## Schizosaccharomyces pombe bet1, Protein transport protein bet1

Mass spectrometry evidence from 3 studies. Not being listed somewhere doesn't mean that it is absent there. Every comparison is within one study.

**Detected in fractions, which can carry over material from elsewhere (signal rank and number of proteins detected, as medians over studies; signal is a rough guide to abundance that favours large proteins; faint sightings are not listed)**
• cultured cells, culture medium	no. 640 of 2800 (1 study)

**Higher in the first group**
• fission yeast p41-nmt1:slp1 cells grown in EMM; thiamine (3 h, slp1 repression) vs no thiamine (3 h): 2.7x (n=4)
• fission yeast p41-nmt1:slp1 cells grown in EMM; thiamine (4 h, slp1 repression) vs 0 h: 3x (n=4)
• fission yeast p41-nmt1:slp1 cells grown in EMM; thiamine (5 h, slp1 repression) vs 0 h: 2.5x (n=4)
• fission yeast p41-nmt1:slp1 cells grown in EMM; thiamine (6 h, slp1 repression) vs 0 h: 3.1x (n=4)
• Schizosaccharomyces pombe whole-cell lysates; phosphate-free medium for 8 h vs before starvation: 1.7x

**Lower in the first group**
• culture medium of Schizosaccharomyces pombe cells grown in defined synthetic medium for 12 h; phosphate starvation for 12 h vs phosphate-replete medium: 1.9x (n=3)